Title: 5-formaminoimidazole-4-carboxamide-1-(beta)-D-ribofuranosyl 5'-monophosphate synthetase (purP), Methanococcus maripaludis

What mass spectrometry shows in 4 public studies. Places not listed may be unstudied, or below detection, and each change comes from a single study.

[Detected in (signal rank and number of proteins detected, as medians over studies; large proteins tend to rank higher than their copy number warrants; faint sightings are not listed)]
  cultured cells: rank 52 of 710 (4 studies, 20 to 140)
  cultured cells (Methanococcus maripaludis with Desulfovibrio vulgaris): rank 300 of 3000 (1 study)

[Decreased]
  syntrophic coculture of Methanococcus maripaludis and Desulfovibrio vulgaris | HR2 coculture sample 1000 vs ancestral coculture | 1.9x (n=5)